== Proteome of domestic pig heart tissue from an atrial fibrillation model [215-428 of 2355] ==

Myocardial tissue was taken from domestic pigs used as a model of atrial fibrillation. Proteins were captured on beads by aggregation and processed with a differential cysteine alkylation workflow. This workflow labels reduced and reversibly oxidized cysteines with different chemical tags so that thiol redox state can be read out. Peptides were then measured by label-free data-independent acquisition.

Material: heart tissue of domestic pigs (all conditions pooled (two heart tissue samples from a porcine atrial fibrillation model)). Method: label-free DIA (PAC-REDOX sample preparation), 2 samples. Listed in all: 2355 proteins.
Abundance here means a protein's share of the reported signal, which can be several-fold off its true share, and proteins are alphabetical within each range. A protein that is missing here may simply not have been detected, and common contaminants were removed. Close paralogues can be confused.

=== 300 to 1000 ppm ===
Ig-like domain-containing protein (A0A286ZV66); A0A4X1SUR0; A0A8W4FDD7; Ig-like domain-containing protein (A0A8W4FKS4); Alpha-aminoadipic semialdehyde synthase, mitochondrial (AASS) [A0A287BAZ8]; Short/branched chain specific acyl-CoA dehydrogenase, mitochondrial (ACADSB) [A0A287B1V1]; Cytoplasmic aconitate hydratase (ACO1) [A0A287BQT2]; Acyl-coenzyme A thioesterase 13 (ACOT13) [A0A4X1VNM5]; Acyl-CoA thioesterase 9 (ACOT9) [A0A480V3W7]; Medium-chain acyl-CoA ligase ACSF2, mitochondrial (ACSF2) [A0A287B956]; Acetyl-coenzyme A synthetase (ACSS1) [A0A287AT39]; Glycogen debranching enzyme (AGL) [A0A4X1TS17]; Alpha-2-HS-glycoprotein (AHSG) [P29700]; Adenylate kinase isoenzyme 1 (AK1) [P00571]; GTP:AMP phosphotransferase AK3, mitochondrial (AK3) [A0A4X1W814]; Aldo-keto reductase family 1 member B1 (AKR1B1) [P80276]; Multifunctional fusion protein (ALDH4A1) [A0A8W4FR13]; Succinate-semialdehyde dehydrogenase, mitochondrial (ALDH5A1) [A0A5G2QIN8]; Methylmalonate-semialdehyde/malonate-semialdehyde dehydrogenase [acylating], mitochondrial (ALDH6A1) [A0A5G2RA17]; Annexin (ANXA6) [A0A5G2RBI3]; mRNA(cytosine(6666)) deaminase (APOBEC2) [A0A4X1SNG6]; MICOS complex subunit (APOOL) [K7GP05]; Rho GDP-dissociation inhibitor 1 (ARHGDIA) [E7EI20]; PRA1 family protein 3 (ARL6IP5) [Q56P28]; Sodium/potassium-transporting ATPase subunit beta-1 (ATP1B1) [P05027]; ATP synthase peripheral stalk subunit F6, mitochondrial (ATP5PF) [P13618]; Biglycan (BGN) [A0A5K1UKC5]; Flavin reductase (NADPH) (BLVRB) [I3LQH7].
Bone morphogenetic protein 10 (BMP10) [A0A287A7C6]; Calmodulin 1 (CALM2) [F2Z5G3]; F-actin-capping protein subunit alpha-2 (CAPZA2) [Q29221]; Calpastatin (CAST) [A0A288CFT7]; Caveolin-1 (CAV1) [Q6RVA9]; Caveolae associated protein 1 (CAVIN1) [A0A286ZZ97]; Cilia and flagella associated protein 68 (CFAP68) [A0A287B6B2]; Cofilin-2 (CFL2) [Q5G6V9]; Coiled-coil-helix-coiled-coil-helix domain containing 3 (CHCHD3) [A0A286ZUS4]; Collagen alpha-1(I) chain preproprotein (COL1A1) [A0A287A1S6]; Collagen type VI alpha 6 chain (COL6A6) [A0A5G2R0Y2]; Ubiquinone biosynthesis monooxygenase COQ6, mitochondrial (COQ6) [A0A287ASX8]; Atypical kinase COQ8A, mitochondrial (COQ8A) [A0A286ZK64]; Ubiquinone biosynthesis protein (COQ9) [A0A5G2QS58]; Carnitine O-palmitoyltransferase 1, muscle isoform (CPT1B) [Q8HY46]; Carnitine O-acetyltransferase (CRAT) [A0A286ZRC3]; Cathepsin D (CTSD) [A0A286ZX26]; NADH-cytochrome b5 reductase 3 (CYB5R3) [P83686]; CYFIP related Rac1 interactor B (CYRIB) [A0A287A7Y8]; Acyl-CoA-binding protein (DBI) [P12026]; Spliceosome RNA helicase DDX39B (DDX39B) [Q29024]; 2,4-dienoyl-CoA reductase 1 (DECR1) [A0A5G2QV44]; Dehydrogenase/reductase SDR family member 11 (DHRS11) [F1S1B9]; Dehydrogenase/reductase SDR family member 4 (DHRS4) [Q8WNV7]; Dehydrogenase/reductase 7 (DHRS7) [A0A5G2QGL0]; Dystrophin (DMD) [Q5GN48]; Dihydropyrimidinase-related protein 2 (DPYSL2) [A0A287BQR7]; Thymidylate kinase (DTYMK) [A0A287BR54].
Enoyl-CoA delta isomerase 1 (ECI1) [A0A287A6E0]; Elongation factor 1-alpha (EEF1A1) [A0A287A391]; Elongation factor 1-alpha (EEF1A2) [A0A5G2QNU4]; Elongation factor 2 (EEF2) [A0A4X1VS57]; EH domain containing 2 (EHD2) [I3LD72]; phosphopyruvate hydratase (ENO1) [A0A287B6S5]; Ectonucleoside triphosphate diphosphohydrolase 1 (ENTPD1) [Q9MYU4]; Electron transfer flavoprotein-ubiquinone oxidoreductase (ETFDH) [A0A287BPI1]; Fatty acid-binding protein, adipocyte (FABP4) [O97788]; Fatty acid binding protein 5 (FABP5) [A0A286ZZ87]; Fumarylacetoacetase-like C-terminal domain-containing protein (FAHD2A) [A0A287AAP0]; Fibulin-5 (FBLN5) [A0A287B4E8]; Fumarate hydratase, mitochondrial (FH) [P10173]; Four and a half LIM domains protein 1 (FHL1) [A0A287AAL6]; peptidylprolyl isomerase (FKBP1A) [Q2VTP6]; Filamin A (FLNA) [A0A286ZXU2]; Filamin B (FLNB) [A0A4X1VEC8]; Glutamate dehydrogenase 1, mitochondrial (GLUD1) [P42174]; glutathione peroxidase (GPX3) [A0A287AIJ3]; Gelsolin (GSN) [P20305]; Glutathione S-transferase omega-1 (GSTO1) [Q9N1F5]; Glutathione S-transferase P (GSTP1) [P80031]; glycogenin glucosyltransferase (GYG1) [A0A286ZUI9]; Histone H1.0 (H1-0) [A0A287BQW3]; Histone H2A (H2AC12) [A0A287B0L6]; Hedgehog acyltransferase like (HHATL) [A0A287A0H7]; hexokinase (HK1) [A0A287A1G6]; Heterogeneous nuclear ribonucleoproteins A2/B1 (HNRNPA2B1) [A0A287AW32].
Haptoglobin (HP) [Q8SPS7]; Ceruloplasmin (HPS3) [A0A287A718]; Hemopexin (HPX) [P50828]; Histidine-rich glycoprotein (HRG) [A0A481B9A6]; Endoplasmin (HSP90B1) [Q29092]; Heat shock protein beta-7 (HSPB7) [A0A8W4FRH2]; Basement membrane-specific heparan sulfate proteoglycan core protein (HSPG2) [A0A286ZHV7]; Isocitrate dehydrogenase [NAD] subunit, mitochondrial (IDH3B) [Q1G1K7]; Isovaleryl-CoA dehydrogenase, mitochondrial (IVD) [A0A8D0UIS6]; Alpha-ketoglutarate dehydrogenase subunit 4 (KGD4) [A0A8D1KI85]; Kelch-like protein 31 (KLHL31) [F1RZV8]; Kynurenine--oxoglutarate transaminase 3 (KYAT3) [A0A4X1U7A3]; Laminin subunit beta-2 (LAMB2) [A0A287AWV5]; Laminin subunit gamma-1 (LAMC1) [A0A5G2REQ7]; Cytosol aminopeptidase (LAP3) [P28839]; Prelamin-A/C (LMNA) [Q3ZD69]; Amine oxidase (LOC100520329) [A0A286ZI83]; Lactotransferrin (LTF) [A0A5G2QUQ4]; Acyl-protein thioesterase 1 (LYPLA1) [F1RSG9]; Amine oxidase (MAOB) [A0A8D1TQR3]; Glutathione S-transferase 3, mitochondrial (MGST3) [Q2EN77]; MICOS complex subunit MIC13 (MICOS13) [F1SBU8]; Mitochondrial pyruvate carrier (MPC2) [A0A4X1V8M2]; Cytochrome c oxidase subunit 1 (MT-CO1) [O79876]; Cytochrome b (MT-CYB) [P24964]; NADH-ubiquinone oxidoreductase chain 1 (MT-ND1) [O79874]; NADH-ubiquinone oxidoreductase chain 5 (MT-ND5) [Q9TDR1]; Uncharacterized protein (MTCH2) [A0A8D0RNK4].
Myosin-1 (MYH1) [Q9TV61]; Myosin-9 (MYH9) [A0A8W4FCU2]; Unconventional myosin-Ic (MYO1C) [A0A286ZL61]; Myomesin-3 (MYOM3) [A0A287BKL4]; Neutral cholesterol ester hydrolase 1 (NCEH1) [A0A287A310]; NADH dehydrogenase [ubiquinone] 1 alpha subcomplex subunit 11 (NDUFA11) [I3LGM4]; NADH dehydrogenase [ubiquinone] 1 alpha subcomplex subunit 12 (NDUFA12) [F1SQP4]; Acyl carrier protein (NDUFAB1) [A0A287AAR5]; NADH dehydrogenase [ubiquinone] 1 beta subcomplex subunit 3 (NDUFB3) [A0A4X1VBN1]; NADH dehydrogenase [ubiquinone] 1 beta subcomplex subunit 5, mitochondrial (NDUFB5) [F1SGC6]; NADH dehydrogenase [ubiquinone] 1 beta subcomplex subunit 6 (NDUFB6) [A0A480KM09]; NADH dehydrogenase [ubiquinone] 1 beta subcomplex subunit 8, mitochondrial (NDUFB8) [F1RWL7]; NADH dehydrogenase [ubiquinone] 1 beta subcomplex subunit 9 (NDUFB9) [K7GSE5]; NADH dehydrogenase [ubiquinone] iron-sulfur protein 4, mitochondrial (NDUFS4) [A0A4X1SN37]; NADH dehydrogenase [ubiquinone] iron-sulfur protein 5 (NDUFS5) [F1SV23]; Nebulette (NEBL) [A0A5G2QZ92]; Nestin (NES) [I3LNY6]; Nidogen 1 (NID1) [A0A287BMX9]; Nucleoside diphosphate kinase (NME2) [A0A5G2Q9S0]; Ornithine aminotransferase, mitochondrial (OAT) [A0A287BBB4]; Mimecan (OGN) [A0A0H5ANC0]; Succinyl-CoA:3-ketoacid coenzyme A transferase 1, mitochondrial (OXCT1) [Q29551]; Serine/threonine-protein kinase OSR1 (OXSR1) [Q863I2]; Parkinson disease protein 7 homolog (PARK7) [Q0R678]; Poly(rC) binding protein 2 (PCBP2) [A0A287BHL0]; Propionyl-CoA carboxylase alpha chain, mitochondrial (PCCA) [A0A287A1V2]; Propionyl-CoA carboxylase beta chain, mitochondrial (PCCB) [P79384]; Dihydrolipoamide acetyltransferase component of pyruvate dehydrogenase complex (PDHX) [A0A5G2QSG9].
Protein disulfide-isomerase (PDIA3) [F6QA08]; PDZ and LIM domain 1 (PDLIM1) [F1SC51]; ATP-dependent 6-phosphofructokinase (PFKM) [A0A286ZKJ2]; Phosphoglycerate mutase (PGAM2) [B5KJG2]; Phosphoglucomutase 5 (PGM5) [F1SJE6]; Membrane-associated progesterone receptor component 1 (PGRMC1) [Q95250]; Plectin (PLEC) [A0A287A8C7]; Plasminogen receptor with a C-terminal lysine (PLGRKT) [A0A4X1W778]; Perilipin 1 (PLIN1) [F1SK17]; Perilipin-4 (PLIN4) [F1S7K4]; Protein phosphatase methylesterase 1 (PPME1) [A0A5G2R744]; Peroxiredoxin-1 (PRDX1) [A0A286ZND5]; Prolargin (PRELP) [F1S6B4]; Prosaposin (PSAP) [A0A286ZVG0]; 15-oxoprostaglandin 13-reductase (PTGR3) [A0A287A6F5]; Alpha-1,4 glucan phosphorylase (PYGM) [F1RQQ8]; small monomeric GTPase (RAB10) [A0A4X1TSZ3]; Receptor expression-enhancing protein (REEP5) [F1RLG5]; Large ribosomal subunit protein uL15 (RPL27A) [A0A287APP7]; Small ribosomal subunit protein uS3 (RPS3) [Q0Z8U2]; Ras suppressor protein 1 (RSU1) [A0A5G2Q990]; Reticulon (RTN4) [A0A287B5Q4]; Ryanodine receptor 2 (RYR2) [A0A5G2R1W3]; Protein S100-A1 (S100A1) [K7GQ50]; Protein S100-A9 (S100A9) [K7GME6]; Sorting and assembly machinery component 50 homolog (SAMM50) [A0A5G2R4T0]; Succinate dehydrogenase cytochrome b560 subunit, mitochondrial (SDHC) [D0VWV4]; Short chain dehydrogenase/reductase family 39U member 1 (SDR39U1) [A0A287A9T9].
Long-chain-fatty-acid--CoA ligase (SLC27A1) [A0A287BA72]; Sarcolemmal membrane-associated protein (SLMAP) [A0A287AYR9]; [histone H3]-lysine(4) N-trimethyltransferase (SMYD1) [A0A287B1B5]; Superoxide dismutase [Cu-Zn] (SOD1) [P04178]; Sorbin and SH3 domain containing 2 (SORBS2) [A0A287BKF4]; Sperm associated antigen 8 (SPAG8) [A0A8W4FDW8]; Spectrin alpha, non-erythrocytic 1 (SPTAN1) [A0A287AMR4]; Spectrin beta chain (SPTBN1) [A0A287BDN2]; Synemin (SYNM) [A0A287B600]; Transgelin (TAGLN) [A0A286ZT82]; Telethonin (TCAP) [A4GR69]; Tropomodulin-1 (TMOD1) [A0A4X1UDZ5]; Tropomyosin 3 (TPM3) [A0A8W4F9Q6]; Tropomyosin alpha-4 chain (TPM4) [P67937]; Tubulin beta chain (TUBB4B) [A0A5G2QGK1]; Thioredoxin (TXN) [P82460]; UDP-glucose ceramide glucosyltransferase-like 1 (UGGT1) [A0A5G2RD08]; Protein unc-45 homolog B (UNC45B) [A0A287B0D1]; Cytochrome b-c1 complex subunit 6 (UQCRH) [F1S3W0]; VAMP associated protein B and C (VAPB) [A0A287B186]; Vinculin (VCL) [P26234]; WD repeat-containing protein 1 (WDR1) [K9IVR7]; Exportin-5 (XPO5) [A0A8W4FJD8]; Tyrosine 3-monooxygenase/tryptophan 5-monooxygenase activation protein gamma (YWHAG) [F2Z4Z1]; Tyrosine 3-monooxygenase/tryptophan 5-monooxygenase activation protein eta (YWHAH) [F2Z4Y1].

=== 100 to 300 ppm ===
Alpha-1-B glycoprotein (A1BG) [A0A286ZUY9]; Annexin (ANXA1) [F1SJB5]; MICOS complex subunit (APOO) [A0A5G2QYC2]; Ubiquinone biosynthesis O-methyltransferase, mitochondrial (COQ3) [A0A287B6T3]; protein-synthesizing GTPase (EIF2S3) [A0A287APW7]; Guanine nucleotide-binding protein G(i) subunit alpha-2 (GNAI2) [Q06AS6]; Isochorismatase domain-containing protein 1 (ISOC1) [A0A5G2QNV7]; Isochorismatase domain containing 2 (ISOC2) [A0A4X1UAV9]; Microsomal glutathione S-transferase 1 (MGST1) [P79382]; Myeloid associated differentiation marker (MYADM) [A0A5G2QYN7]; Omega-amidase NIT2 (NIT2) [F1SKY2]; non-specific serine/threonine protein kinase (OBSCN) [A0A5G2QZ79]; 26S proteasome non-ATPase regulatory subunit 8 (PSMD8) [A0A287B5Q7]; small monomeric GTPase (RAP1B) [A0A286ZVJ2]; Small ribosomal subunit protein uS9 (RPS16) [Q29201]; Methanethiol oxidase (SELENBP1) [A0A286ZTB0]; Sarcoglycan delta (SGCD) [A0A5K1VFF8]; Transthyretin (TTR) [P50390]; CDGSH iron sulfur domain 1 (UBE2D1) [A0A5G2R3A4]; Ubiquitin conjugating enzyme E2 N (UBE2NL) [A0A5G2QZC6]; Transitional endoplasmic reticulum ATPase (VCP) [F1SIH8].